Title: Mus musculus Trpc7, Short transient receptor potential channel 7

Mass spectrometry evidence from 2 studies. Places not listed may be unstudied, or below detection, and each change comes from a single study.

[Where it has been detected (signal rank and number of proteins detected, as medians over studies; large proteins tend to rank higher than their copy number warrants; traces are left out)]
* cortical GFP-negative cells [#1900 of 4700 (1 study)]
* adipose tissue [#3600 of 6500 (1 study)]

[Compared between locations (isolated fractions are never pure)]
* GFP-positive interneurons vs GFP-negative cells, both sham — Mus musculus — 1.8-fold higher (n=6)